== Streptomyces coelicolor SCO5510 (Dehydrogenase) ==

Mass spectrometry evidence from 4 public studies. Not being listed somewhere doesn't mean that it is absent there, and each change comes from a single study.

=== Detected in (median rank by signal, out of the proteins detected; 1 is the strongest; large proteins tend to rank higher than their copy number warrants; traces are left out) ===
cultured cells  no. 990 of 1900 (4 studies, 540 to 1300)

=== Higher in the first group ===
Streptomyces coelicolor colonies grown on SFM agar; strain 2H1I vs wild type: 2-fold (n=3)
Streptomyces coelicolor colonies grown on SFM agar; strain 8H1B vs wild type: 1.7-fold (n=3)
Streptomyces coelicolor colonies grown on SFM agar; strain 9H1A vs wild type: 2-fold (n=3)
Streptomyces coelicolor colonies grown on SFM agar; strain 9H1B vs wild type: 1.7-fold (n=3)